Title: Sus scrofa OLFM4 (Olfactomedin 4)

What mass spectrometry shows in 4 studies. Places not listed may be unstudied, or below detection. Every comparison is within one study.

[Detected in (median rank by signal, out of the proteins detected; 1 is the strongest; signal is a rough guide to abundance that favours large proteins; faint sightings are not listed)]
- proximal colon [rank 41 of 3500 (1 study)]
- cecum [rank 61 of 3500 (1 study)]
- ileal contents [rank 26 of 270 (1 study)]
- ileum [rank 330 of 3300 (1 study)]
- stomach fundus [rank 320 of 2400 (1 study)]
- jejunum (Sus scrofa domesticus with Porcine epidemic diarrhea virus) [rank 340 of 1300 (1 study)]
- stomach pylorus [rank 580 of 3000 (1 study)]
- distal colon [rank 720 of 3200 (1 study)]
- jejunum [rank 810 of 3500 (1 study)]
- pancreatic ductal organoids [rank 5300 of 8300 (1 study)]

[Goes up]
- PEDV infection vs uninfected control, in jejunum of 7-day-old piglets: 5.4× (n=7)

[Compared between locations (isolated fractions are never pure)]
- jejunum vs proximal colon, in gastrointestinal mucus of adult pig: 1.8× lower (n=3)